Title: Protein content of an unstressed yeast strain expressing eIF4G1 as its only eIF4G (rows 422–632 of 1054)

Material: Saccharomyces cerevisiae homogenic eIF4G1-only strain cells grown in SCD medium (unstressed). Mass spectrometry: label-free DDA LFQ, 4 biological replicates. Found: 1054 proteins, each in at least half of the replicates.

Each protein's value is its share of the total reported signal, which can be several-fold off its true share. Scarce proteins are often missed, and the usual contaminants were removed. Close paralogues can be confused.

Gene name	Description	Abundance (%)	Found in
NSR1	Nuclear localization sequence-binding protein	0.021	4/4
LSP1	Sphingolipid long chain base-responsive protein LSP1	0.021	4/4
FPR4	FK506-binding protein 4	0.021	4/4
RVB2	RuvB-like protein 2	0.021	4/4
CCT4	T-complex protein 1 subunit delta	0.021	4/4
YPT7	Ypt/Rab-type GTPase YPT7	0.021	4/4
VMA13	V-type proton ATPase subunit H	0.021	4/4
RPC40	DNA-directed RNA polymerases I and III subunit RPAC1	0.021	4/4
COP1	Coatomer subunit alpha	0.021	4/4
FAA1	Long-chain-fatty-acid--CoA ligase 1	0.021	4/4
SUP35	Eukaryotic peptide chain release factor GTP-binding subunit	0.021	4/4
PRE1	Proteasome subunit beta type-4	0.021	4/4
SSH1	Sec sixty-one protein homolog	0.021	4/4
TIF11	Eukaryotic translation initiation factor 1A	0.021	4/4
ADE13	Adenylosuccinate lyase	0.021	4/4
YPK2	Serine/threonine-protein kinase YPK2/YKR2	0.021	4/4
RVB1	RuvB-like protein 1	0.021	4/4
FRD1	Fumarate reductase 1	0.021	4/4
SBA1	Co-chaperone protein SBA1	0.02	4/4
TUB1	Tubulin alpha-1 chain	0.02	4/4
TUF1	Elongation factor Tu, mitochondrial	0.02	4/4
YPT32	GTP-binding protein YPT32/YPT11	0.02	4/4
VTC1	Vacuolar transporter chaperone complex subunit 1	0.02	4/4
ERG6	Sterol 24-C-methyltransferase ERG6	0.02	4/4
CCT5	T-complex protein 1 subunit epsilon	0.02	4/4
GRX3	Monothiol glutaredoxin-3	0.02	4/4
RPN11	Ubiquitin carboxyl-terminal hydrolase RPN11	0.02	4/4
RPS29B	Small ribosomal subunit protein uS14B	0.02	4/4
PMT1	Dolichyl-phosphate-mannose--protein mannosyltransferase 1	0.02	4/4
YHB1	Flavohemoprotein	0.02	4/4
ASP1	L-asparaginase 1	0.02	4/4
GSF2	Glucose-signaling factor 2	0.02	4/4
GRE2	NADPH-dependent methylglyoxal reductase GRE2	0.02	4/4
ARC19	Actin-related protein 2/3 complex subunit 4	0.02	4/4
IDH1	Isocitrate dehydrogenase [NAD] subunit 1, mitochondrial	0.019	4/4
LPD1	Dihydrolipoyl dehydrogenase, mitochondrial	0.019	4/4
ADE6	Phosphoribosylformylglycinamidine synthase	0.019	4/4
NEW1	[NU+] prion formation protein 1	0.019	4/4
FPR3	Peptidyl-prolyl cis-trans isomerase	0.019	4/4
RPB2	DNA-directed RNA polymerase II subunit RPB2	0.019	4/4
YMR099C	Glucose-6-phosphate 1-epimerase	0.019	4/4
YPR1	Aldehyde reductase YPR1	0.019	4/4
FUM1	Fumarate hydratase, mitochondrial	0.019	4/4
YNL247W	Cysteine--tRNA ligase	0.019	4/4
LHP1	La protein homolog	0.019	4/4
HSP10	10 kDa heat shock protein, mitochondrial	0.019	4/4
CPA2	Carbamoyl phosphate synthase arginine-specific large chain	0.019	4/4
ARF2	ADP-ribosylation factor 2	0.019	3/4
HEM2	Delta-aminolevulinic acid dehydratase	0.018	4/4
PRE8	Proteasome subunit alpha type-2	0.018	4/4
APE2	Aminopeptidase 2, mitochondrial	0.018	4/4
CIT1	Citrate synthase, mitochondrial	0.018	4/4
RPN2	26S proteasome regulatory subunit RPN2	0.018	4/4
PRE3	Proteasome subunit beta type-1	0.018	4/4
RPN6	26S proteasome regulatory subunit RPN6	0.018	4/4
ASN1	Asparagine synthetase [glutamine-hydrolyzing] 1	0.018	4/4
BFR1	Nuclear segregation protein BFR1	0.018	4/4
RPA190	DNA-directed RNA polymerase I subunit RPA190	0.018	4/4
SRO9	RNA-binding protein SRO9	0.018	4/4
KES1	Oxysterol-binding protein homolog 4	0.018	4/4
DUT1	Deoxyuridine 5'-triphosphate nucleotidohydrolase	0.018	4/4
ARP2	Actin-related protein 2	0.017	4/4
RPN5	26S proteasome regulatory subunit RPN5	0.017	4/4
IDI1	Isopentenyl-diphosphate delta-isomerase	0.017	4/4
SER1	Phosphoserine aminotransferase	0.017	4/4
URA7	CTP synthase 1	0.017	4/4
RPT6	26S proteasome regulatory subunit 8 homolog	0.017	4/4
CCT6	T-complex protein 1 subunit zeta	0.017	4/4
RPT5	26S proteasome regulatory subunit 6A	0.017	4/4
YHM2	Citrate/oxoglutarate carrier protein	0.017	4/4
MRP8	Uncharacterized protein MRP8	0.017	4/4
SUI2	Eukaryotic translation initiation factor 2 subunit alpha	0.017	4/4
RPN3	26S proteasome regulatory subunit RPN3	0.017	4/4
KRE2	Glycolipid 2-alpha-mannosyltransferase	0.017	4/4
YIP3	Prenylated Rab acceptor 1	0.017	4/4
TOM70	Mitochondrial import receptor subunit TOM70	0.017	4/4
TCB1	Tricalbin-1	0.017	4/4
SFM1	Protein arginine N-methyltransferase SFM1	0.017	4/4
CBF5	H/ACA ribonucleoprotein complex subunit CBF5	0.016	4/4
SRP1	Importin subunit alpha	0.016	4/4
RPL9B	Large ribosomal subunit protein uL6B	0.016	4/4
PRE2	Proteasome subunit beta type-5	0.016	4/4
RPT4	26S proteasome subunit RPT4	0.016	4/4
ARO1	Pentafunctional AROM polypeptide	0.016	4/4
WRS1	Tryptophan--tRNA ligase, cytoplasmic	0.016	4/4
RPN10	26S proteasome regulatory subunit RPN10	0.016	4/4
PRE7	Proteasome subunit beta type-6	0.016	4/4
LYS12	Homoisocitrate dehydrogenase, mitochondrial	0.016	4/4
HMF1	Protein HMF1	0.016	4/4
SPF1	Endoplasmic reticulum transmembrane helix translocase	0.016	4/4
ARX1	Probable metalloprotease ARX1	0.016	4/4
YGR054W	Eukaryotic translation initiation factor 2A	0.016	4/4
GAR1	H/ACA ribonucleoprotein complex subunit GAR1	0.016	3/4
PRE9	Proteasome subunit alpha type-3	0.016	4/4
PTC2	Protein phosphatase 2C homolog 2	0.016	4/4
GDI1	Rab GDP-dissociation inhibitor	0.016	4/4
RPT3	26S proteasome regulatory subunit 6B homolog	0.015	4/4
PHB1	Prohibitin-1	0.015	4/4
TOM40	Mitochondrial import receptor subunit TOM40	0.015	4/4
SRV2	Adenylyl cyclase-associated protein	0.015	4/4
UBC4/UBC5	Ubiquitin-conjugating enzyme E2 4	0.015	2/4
LSC1	Succinate--CoA ligase [ADP-forming] subunit alpha, mitochondrial	0.015	4/4
SFA1	S-(hydroxymethyl)glutathione dehydrogenase	0.015	4/4
GCN1	eIF-2-alpha kinase activator GCN1	0.015	4/4
TRP2	Anthranilate synthase component 1	0.015	4/4
RPA135	DNA-directed RNA polymerase I subunit RPA135	0.015	4/4
PDR5	Pleiotropic ABC efflux transporter of multiple drugs	0.015	4/4
ELO3	Fatty acid elongase 3	0.015	4/4
SEC24	Protein transport protein SEC24	0.015	4/4
RLP7	Ribosome biogenesis protein RLP7	0.015	4/4
ALO1	D-arabinono-1,4-lactone oxidase	0.015	4/4
ADE16	Bifunctional purine biosynthesis protein ADE16	0.015	4/4
MDH1	Malate dehydrogenase, mitochondrial	0.014	4/4
PUP2	Proteasome subunit alpha type-5	0.014	4/4
PGM1	Phosphoglucomutase 1	0.014	4/4
PRE10	Probable proteasome subunit alpha type-7	0.014	4/4
MRI1	Methylthioribose-1-phosphate isomerase	0.014	4/4
XRN1	5'-3' exoribonuclease 1	0.014	4/4
EHT1	Medium-chain fatty acid ethyl ester synthase/esterase 2	0.014	4/4
NCL1	Multisite-specific tRNA:(cytosine-C(5))-methyltransferase	0.014	4/4
MAP1	Methionine aminopeptidase 1	0.014	4/4
PYP1	Polyol phosphate phosphatase PYP1	0.014	4/4
ARC35	Actin-related protein 2/3 complex subunit 2	0.014	4/4
PUP3	Proteasome subunit beta type-3	0.014	4/4
ARG4	Argininosuccinate lyase	0.014	4/4
TRX1	Thioredoxin-1	0.014	4/4
GLC7	Serine/threonine-protein phosphatase PP1-2	0.014	4/4
QCR2	Cytochrome b-c1 complex subunit 2, mitochondrial	0.014	4/4
RRP5	rRNA biogenesis protein RRP5	0.013	4/4
HOM3	Aspartokinase	0.013	4/4
TUP1	General transcriptional corepressor TUP1	0.013	4/4
PRS1	Ribose-phosphate pyrophosphokinase 1	0.013	4/4
RET2	Coatomer subunit delta	0.013	4/4
SSO2	Protein SSO2	0.013	3/4
RPB8	DNA-directed RNA polymerases I, II, and III subunit RPABC3	0.013	4/4
MCK1	Protein kinase MCK1	0.013	4/4
RFC4	Replication factor C subunit 4	0.013	2/4
TPD3	Protein phosphatase PP2A regulatory subunit A	0.013	3/4
ERG11	Lanosterol 14-alpha demethylase CYP51	0.013	4/4
EIS1	Eisosome protein 1	0.013	2/4
BNA6	Nicotinate-nucleotide pyrophosphorylase [carboxylating]	0.013	4/4
SOD2	Superoxide dismutase [Mn], mitochondrial	0.013	4/4
PIS1	CDP-diacylglycerol--inositol 3-phosphatidyltransferase	0.013	4/4
YCP4	Flavoprotein-like protein YCP4	0.013	4/4
TRP3	Multifunctional tryptophan biosynthesis protein	0.013	4/4
CDC42	Cell division control protein 42	0.013	4/4
URA4	Dihydroorotase	0.012	4/4
ARL1	ADP-ribosylation factor-like protein 1	0.012	4/4
YNR021W	UPF0674 endoplasmic reticulum membrane protein YNR021W	0.012	4/4
HAM1	Inosine triphosphate pyrophosphatase	0.012	4/4
NCP1	NADPH--cytochrome P450 reductase	0.012	4/4
HXT1	Low-affinity glucose transporter HXT1	0.012	4/4
FAA4	Long-chain-fatty-acid--CoA ligase 4	0.012	4/4
PRS5	Ribose-phosphate pyrophosphokinase 5	0.012	4/4
SCS2	Vesicle-associated membrane protein-associated protein SCS2	0.012	4/4
GPX2	Glutathione peroxidase-like peroxiredoxin 2	0.012	4/4
EMI2	Putative glucokinase-2	0.012	4/4
ERG27	3-keto-steroid reductase ERG27	0.012	4/4
YPT52	GTP-binding protein YPT52	0.012	3/4
SEC28	Coatomer subunit epsilon	0.012	4/4
MIS1	C-1-tetrahydrofolate synthase, mitochondrial	0.012	4/4
AAP1	Alanine/arginine aminopeptidase	0.012	4/4
COR1	Cytochrome b-c1 complex subunit 1, mitochondrial	0.012	4/4
ACB1	Acyl-CoA-binding protein	0.012	4/4
RRB1	Ribosome assembly protein RRB1	0.012	4/4
BRX1	Ribosome biogenesis protein BRX1	0.012	4/4
CDC28	Cyclin-dependent kinase 1	0.012	4/4
SPT16	FACT complex subunit SPT16	0.012	4/4
ABF2	ARS-binding factor 2, mitochondrial	0.012	4/4
ZRC1	Vacuolar zinc transporter ZRC1	0.012	4/4
NMD3	60S ribosomal export protein NMD3	0.012	4/4
NPT1	Nicotinate phosphoribosyltransferase	0.012	4/4
URA6	Uridylate kinase	0.012	4/4
CBR1	NADH-cytochrome b5 reductase 1	0.012	4/4
ATP3	ATP synthase subunit gamma, mitochondrial	0.012	4/4
SEC13	Protein transport protein SEC13	0.012	4/4
NIP7	60S ribosome subunit biogenesis protein NIP7	0.012	4/4
SAM4	Homocysteine S-methyltransferase 2	0.011	4/4
PRP43	Pre-mRNA-splicing factor ATP-dependent RNA helicase PRP43	0.011	4/4
MDH3	Malate dehydrogenase, peroxisomal	0.011	4/4
IRC24	Benzil reductase ((S)-benzoin forming) IRC24	0.011	3/4
TIF4631	Eukaryotic initiation factor 4F subunit p150	0.011	4/4
CRM1	Exportin-1	0.011	4/4
MRT4	Ribosome assembly factor MRT4	0.011	4/4
STO1	Nuclear cap-binding protein complex subunit 1	0.011	4/4
ERP1	Protein ERP1	0.011	4/4
PUP1	Proteasome subunit beta type-2	0.011	4/4
RAS2	Ras-like protein 2	0.011	4/4
RPO21	DNA-directed RNA polymerase II subunit RPB1	0.011	4/4
CCS1	Superoxide dismutase 1 copper chaperone	0.011	4/4
KTR1	Alpha-1,2 mannosyltransferase KTR1	0.011	4/4
NAT1	N-terminal acetyltransferase A complex subunit NAT1	0.011	4/4
CAR2	Ornithine aminotransferase	0.011	4/4
HSP31	Glutathione-independent glyoxalase HSP31	0.011	3/4
RRP3	ATP-dependent rRNA helicase RRP3	0.011	4/4
RNQ1	[PIN+] prion protein RNQ1	0.011	4/4
MTC1	Maintenance of telomere capping protein 1	0.011	4/4
ARD1	N-terminal acetyltransferase A complex catalytic subunit ARD1	0.011	4/4
NOG1	Nucleolar GTP-binding protein 1	0.011	4/4
ERG9	Squalene synthase ERG9	0.011	4/4
ADE4	Amidophosphoribosyltransferase	0.011	4/4
RPN8	26S proteasome regulatory subunit RPN8	0.011	4/4
YKR018C	IML2-like protein YKR018C	0.011	4/4
MEU1	S-methyl-5'-thioadenosine phosphorylase	0.011	4/4
BGL2	Glucan 1,3-beta-glucosidase	0.011	4/4
HYR1	Glutathione peroxidase-like peroxiredoxin HYR1	0.011	4/4
SLC1	1-acyl-sn-glycerol-3-phosphate acyltransferase	0.011	4/4
YDL086W	Putative carboxymethylenebutenolidase	0.011	3/4
RPN7	26S proteasome regulatory subunit RPN7	0.011	4/4
CAP2	F-actin-capping protein subunit beta	0.011	3/4
PRE4	Proteasome subunit beta type-7	0.01	4/4